## Polyadenylate-binding protein 1 (PABPC1), Bos taurus

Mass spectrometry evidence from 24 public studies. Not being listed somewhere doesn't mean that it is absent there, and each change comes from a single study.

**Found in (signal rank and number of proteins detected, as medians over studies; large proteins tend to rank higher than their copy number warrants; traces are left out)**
* MDBK cells (Bos taurus with Caprine alphaherpesvirus 1) [no. 180 of 3100 (1 study)]
* MDBK cells [no. 200 of 3100 (1 study)]
* blastocyst [no. 160 of 2200 (2 studies, 130 to 200)]
* myoblasts [no. 260 of 4800 (1 study)]
* submandibular gland [no. 210 of 3100 (1 study)]
* rumen epithelium [no. 240 of 3000 (1 study)]
* granulosa cells [no. 400 of 4100 (1 study)]
* kidney [no. 460 of 5200 (1 study)]
* anterior pituitary [no. 400 of 3800 (1 study)]
* cumulus cells [no. 350 of 2100 (1 study)]
* corpus luteum [no. 310 of 1700 (1 study)]
* endometrial epithelial cells [no. 310 of 1700 (1 study)]
* soft palate epithelial cells (Bos taurus with Foot-and-mouth disease virus) [no. 540 of 2400 (1 study)]
* milk somatic cells [no. 500 of 1500 (1 study)]
* peripheral blood lymphocytes [no. 570 of 1900 (1 study)]
* arcuate nucleus [no. 940 of 4300 (1 study)]
* embryo [no. 750 of 1700 (1 study)]
* testis [no. 1900 of 4400 (1 study)]

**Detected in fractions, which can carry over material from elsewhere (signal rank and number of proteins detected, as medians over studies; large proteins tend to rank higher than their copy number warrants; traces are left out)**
* BL20 cells, extracellular vesicles (Bos taurus with Theileria annulata) [no. 170 of 810 (1 study)]
* fetal bovine serum, small extracellular vesicles [no. 180 of 800 (1 study)]
* lens cortex, insoluble fraction [no. 270 of 1200 (1 study)]
* endometrium, decellularized extracellular matrix [no. 430 of 1900 (1 study)]
* uterine fluid, extracellular vesicles [no. 390 of 1600 (2 studies, 220 to 560)]
* oviduct, decellularized extracellular matrix [no. 640 of 2500 (1 study)]

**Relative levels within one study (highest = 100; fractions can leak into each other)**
* blastocyst 100, 4-6 cell embryo 7, 8-12 cell embryo 5

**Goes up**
* blastocyst vs 8-12 cell stage — pools of 4 in vivo-developed embryos from Holstein donor cows — 8.8× (n=4)
* heat inactivation after EV depletion vs heat inactivation before EV depletion — small extracellular vesicles isolated by ultracentrifugation from foetal bovine serum — 2.1× (n=3)

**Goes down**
* pregnancy month >7 vs month 1-2 — corpus luteum of German Fleckvieh dairy cows — 1.5× (n=8)
* conventional differentiation medium vs undifferentiated myoblasts in myoblast medium — primary bovine myoblast lines derived from skeletal muscle and expanded in culture — 2.4× (n=2)

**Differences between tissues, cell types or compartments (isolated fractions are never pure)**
* outer cortex region 1 vs outer cortex region 2 — soluble fraction of lens cortex fiber cells from bovine lenses — 3.3× higher (n=4)